**Mus musculus G6pc1 Glucose-6-phosphatase catalytic subunit 1**

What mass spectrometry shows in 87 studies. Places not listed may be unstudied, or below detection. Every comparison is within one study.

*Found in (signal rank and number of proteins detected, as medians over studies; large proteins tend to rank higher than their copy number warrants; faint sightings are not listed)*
kidney cortex	no. 710 of 1700 (1 study)
liver	no. 1400 of 5300 (60 studies, middle half 1100 to 2100)
kidney	no. 1500 of 5100 (19 studies, middle half 1200 to 2000)
glomerulus	no. 2100 of 4200 (1 study)
intestine	no. 2600 of 4500 (1 study)
hepatocytes	no. 3200 of 6600 (3 studies, 1900 to 4500)
kidney tubules	no. 3800 of 6100 (2 studies, 3700 to 3800)
glomeruli	no. 5800 of 9700 (1 study)

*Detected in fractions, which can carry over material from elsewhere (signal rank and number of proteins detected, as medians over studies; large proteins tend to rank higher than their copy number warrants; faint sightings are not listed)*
kidney, integral membranes	no. 320 of 1700 (1 study)
liver, mitochondria	no. 770 of 2700 (1 study)
liver, membranes	no. 900 of 3500 (1 study)
liver, cytoplasm	no. 1500 of 6600 (1 study)
liver, nuclear extract	no. 1900 of 6500 (1 study)
kidney, nuclear extract	no. 2000 of 7200 (1 study)

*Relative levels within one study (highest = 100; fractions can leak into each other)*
kidney 100, liver 83, brain 13

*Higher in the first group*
kidney of C57BL/6J mice; 4 weeks vs 1 week of age: 1.9-fold (n=10)
kidney of adult mice; high-fat diet vs standard diet, in wild-type mice: 2.2-fold (n=4)
liver of male C57BL/6 mice; NPLC0393 vs no NPLC0393, both with CCl4: 1.9-fold (n=3)

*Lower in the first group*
small intestinal organoids from VillinCreER T2 Cdk8 flox/flox Cdk19 knockout mice; 4-OHT-induced Cdk8 deletion (Cdk8/19 knockout) vs ethanol vehicle: 1.6-fold (n=3)
liver of C57BL/6N-background mice; Apc/Smad4 intestinal cancer cachexia vs wild-type littermates, females: 1.6-fold (n=2)
liver of C57BL/6N-background mice; Apc/Smad4 intestinal cancer cachexia vs wild-type littermates, males: 2-fold (n=2)
liver of BALB/c nude mice; SEKI melanoma xenograft cachexia vs tumour-free controls, females: 1.8-fold (n=2)
liver of BALB/c nude mice; SEKI melanoma xenograft cachexia vs tumour-free controls, males: 1.6-fold (n=2)
liver of male C57BL/6 mice; CCl4 vs olive oil control: 1.9-fold (n=3)
liver of adult male CD2F1 mice; C26 tumour-bearing cachexia vs PBS control, both vehicle-treated: 1.5-fold (n=4)

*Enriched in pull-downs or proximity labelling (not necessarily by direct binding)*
streptavidin pull-downs of mitochondrial proximity-labeled proteins from dissociated kidney cells of healthy C57BL/6 mice; photocatalyst CAT-S labeling vs no-catalyst control: 3-fold (n=3)

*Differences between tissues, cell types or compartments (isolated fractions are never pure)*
Mus musculus; kidney vs brain: 7.8-fold higher (n=2)
Mus musculus nuclear extract; kidney vs liver, ZT7: 2.5-fold lower (n=3)
Mus musculus nuclear extract; kidney vs liver, ZT10: 3.1-fold higher (n=3)
hepatocytes sorted by CD73 and E-cadherin from mouse liver; lobule layer 8 vs lobule layer 1: 1.7-fold higher (n=5)
Mus musculus; liver vs brain: 6.5-fold higher (n=2)
Mus musculus nuclear extract; lung vs liver, ZT7: quantified only in Liver ZT7 (n=3)
Mus musculus nuclear extract; lung vs liver, ZT10: quantified only in Liver ZT10 (n=3)